SLE2, Protein SLE2, Glycine max [I1JLC8]

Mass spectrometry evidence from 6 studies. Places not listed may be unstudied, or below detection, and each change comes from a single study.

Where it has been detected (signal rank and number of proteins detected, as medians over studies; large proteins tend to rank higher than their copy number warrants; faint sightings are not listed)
- alternative protein food  no. 81 of 4300 (1 study)
- seed  no. 66 of 1800 (2 studies, 42 to 90)
- soy milk  no. 21 of 160 (1 study)
- tempeh (microbial community with Glycine max)  no. 79 of 1100 (1 study)
- tofu  no. 280 of 1300 (1 study)
- root  no. 3800 of 5500 (1 study)

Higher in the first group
- flooding (2 days) vs non-flooded, in wild type — roots including hypocotyl of 4-day-old soybean seedlings, cultivar Enrei — 2.4-fold (n=3)
- flooding (2 days) vs non-flooded, in mutant line — roots including hypocotyl of 4-day-old soybean seedlings, flooding-tolerant mutant line — 2-fold (n=3)